== Vacuolar protein sorting-associated protein 26 (vps26), Schizosaccharomyces pombe ==

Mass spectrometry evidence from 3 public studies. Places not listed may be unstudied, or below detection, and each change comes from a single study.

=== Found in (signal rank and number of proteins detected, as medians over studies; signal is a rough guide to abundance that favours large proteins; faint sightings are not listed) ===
  cultured cells; #1300 of 3600 (1 study)

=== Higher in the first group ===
  fission yeast p41-nmt1:slp1 cells grown in EMM | thiamine (4 h, slp1 repression) vs 0 h | 1.5x (n=4)
  fission yeast p41-nmt1:slp1 cells grown in EMM | thiamine (6 h, slp1 repression) vs 0 h | 1.6x (n=4)
  Schizosaccharomyces pombe whole-cell lysates | phosphate-free medium for 8 h vs before starvation | 1.4x
  Schizosaccharomyces pombe whole-cell lysates | phosphate-free medium for 12 h vs before starvation | 1.5x
  Schizosaccharomyces pombe whole-cell lysates | phosphate-free medium for 24 h vs before starvation | 1.8x